**tat-4 (Phospholipid-transporting ATPase), Caenorhabditis elegans**

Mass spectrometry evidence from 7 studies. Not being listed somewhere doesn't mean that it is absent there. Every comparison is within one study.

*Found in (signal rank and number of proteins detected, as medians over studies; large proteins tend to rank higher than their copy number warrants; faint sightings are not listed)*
dauer larva; no. 510 of 3100 (1 study)
whole body; no. 1000 of 5100 (3 studies, 630 to 1100)
larva; no. 1200 of 3300 (1 study)
whole organism; no. 1500 of 4500 (3 studies, 650 to 1600)

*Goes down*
whole daf-2(e1370) mutant Caenorhabditis elegans larvae; L3 larvae (exiting dauer) vs dauer larvae: 5.2x (n=3)